**Homo sapiens Serpin A12 (SERPINA12) [Q8IW75]**

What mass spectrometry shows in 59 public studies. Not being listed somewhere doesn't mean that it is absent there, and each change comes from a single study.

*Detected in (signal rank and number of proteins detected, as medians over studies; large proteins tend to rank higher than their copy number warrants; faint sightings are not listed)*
skin epidermis	#19 of 240 (1 study)
stratum corneum	#58 of 1800 (2 studies, 12 to 100)
tumor interstitial fluid	#140 of 2200 (1 study)
sweat	#99 of 920 (2 studies, 95 to 100)
fingerprint skin	#29 of 57 (1 study)
intracranial artery	#100 of 420 (1 study)
alveoli	#210 of 1400 (1 study)
small airway	#330 of 2600 (1 study)
tubulointerstitium	#270 of 1300 (1 study)
epithelium overlying fibroblastic foci	#400 of 2500 (1 study)
gastric tumor stroma	#380 of 1500 (1 study)
endometrial organoids	#330 of 1100 (1 study)
inner limiting membrane	#270 of 670 (1 study)
epidermis	#320 of 820 (2 studies, 78 to 560)
pancreatic stroma	#510 of 2000 (1 study)
naive B cells	#500 of 1800 (1 study)
honeycomb cyst airway	#710 of 3500 (1 study)
wound fluid	#360 of 750 (1 study)
epiretinal membrane	#490 of 1200 (1 study)
fibroblastic foci	#760 of 2700 (1 study)
exocrine pancreas parenchyma	#870 of 2500 (1 study)
skeletal muscle fibers	#940 of 2800 (2 studies, 600 to 1300)
gastric tumor tissue	#690 of 1500 (1 study)
blood serum	#660 of 1300 (1 study)
skin	#900 of 2400 (10 studies, middle half 420 to 1500)
glomerulus	#970 of 2300 (2 studies, 180 to 1800)
CD8+ T cells	#1000 of 2100 (1 study)
cardiac organoids	#1800 of 6600 (1 study)
breast tumor	#1300 of 3200 (2 studies, 1000 to 1600)
CHP-212 cells	#1000 of 1900 (1 study)
maternal-fetal contact region	#840 of 1200 (1 study)
aqueous humor	#960 of 1500 (2 studies, 700 to 1200)
epidermis of skin equivalent	#1500 of 3700 (1 study)
B cells	#1200 of 2000 (1 study)
melanoma	#2100 of 6100 (2 studies, 2000 to 2200)
glomeruli	#2100 of 3300 (2 studies, 140 to 4100)
Purkinje cells	#2200 of 3400 (1 study)
PC-3 cells	#2900 of 5200 (2 studies, 1600 to 4200)
colon organoids	#3700 of 7400 (1 study)
transplanted colon organoids	#3200 of 4700 (1 study)
soleus muscle	#3700 of 5800 (1 study)
pancreas	#4000 of 6400 (1 study)
colon goblet cells	#4600 of 6800 (1 study)

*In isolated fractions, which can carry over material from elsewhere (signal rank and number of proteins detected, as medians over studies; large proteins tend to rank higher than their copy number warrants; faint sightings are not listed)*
skin, amyloid fibril extract	#340 of 1900 (1 study)
colorectal cancer organoids, culture medium	#640 of 3700 (1 study)
PC-3 cells, extracellular vesicles	#680 of 3600 (1 study)
MCF7 cells, extracellular vesicles	#660 of 2600 (1 study)
A549 cells, late endosomes (Homo sapiens with Influenza A virus)	#2000 of 7200 (1 study)

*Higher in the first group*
albumin-depleted amniotic fluid from pregnant women | about 26 weeks vs about 20 weeks of gestation | 1.7-fold (n=7)
albumin-depleted amniotic fluid from pregnant women | about 31-33 weeks vs about 20 weeks of gestation | 2.8-fold (n=7)
extracellular vesicles isolated from human amniotic fluid | term vs second trimester gestation | 8.3-fold (n=6)
differentiated epithelial cells of human colon organoids grown in vitro vs stem cells of human colon organoids grown in vitro | differentiated cells vs stem cells | 1.9-fold (n=3)
decellularized extracellular matrix deposited by iPSC-derived cardiac fibroblasts | pro-fibrotic conditions (no bFGF, higher seeding density) vs control (bFGF) | 3.1-fold (n=3)
skin tape strips from adults with moderate-to-severe atopic dermatitis, abrocitinib arm | abrocitinib 4 weeks vs before treatment, lesional skin | 4.5-fold (n=11)

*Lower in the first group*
NP-40-soluble fraction of human IMR90 lung fibroblasts | replicative senescent vs proliferative, both ATP-supplemented | 3.8-fold (n=4)
laser-microdissected inner epidermis (excluding stratum corneum) of human skin biopsies | lesional vs non-lesional skin of psoriasis patients | 2.5-fold (n=8)
laser-microdissected inner epidermis (excluding stratum corneum) of human skin biopsies | lesional psoriasis skin vs healthy control skin | 3.8-fold (n=8)
full-thickness skin biopsies from leg wounds of healthy older adults | 2 days after wounding vs 1 day after wounding | 1.4-fold (n=14)
full-thickness skin biopsies from leg wounds of healthy older adults | 7 days after wounding vs 1 day after wounding | 1.4-fold (n=14)

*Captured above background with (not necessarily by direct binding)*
anti-myc pull-downs from human HEK293T cells | EMC1-myc (Bpa variants) pull-down vs empty vector control | 3-fold (n=4)
immunoprecipitates from human induced pluripotent stem cells | anti-G9a pull-down vs control IgG pull-down | quantified only in G9a IP (n=3, technical repeats)

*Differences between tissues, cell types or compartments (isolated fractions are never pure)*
Homo sapiens A549 cells | late vs early endosomes, infected without amphotericin B | 2.3-fold higher (n=3)
archival FFPE triple-negative breast cancer tissue, laser-microdissected cellular neighborhoods | immune-enriched vs tumor-enriched cellular neighborhood | 2.8-fold higher (n=4)
Homo sapiens CD4+ T cells | nucleus vs cytosol, resting cells | 3.3-fold higher (n=3)
laser-capture microdissected formalin-fixed lung tissue from humans | epithelium overlying fibroblastic foci vs IPF alveoli | 2.1-fold lower (n=11)
laser-capture microdissected formalin-fixed lung tissue from humans | fibroblastic foci vs IPF alveoli | 3.8-fold lower (n=12)
Homo sapiens | islets vs exocrine tissue, non-pregnant | 2-fold lower (n=6)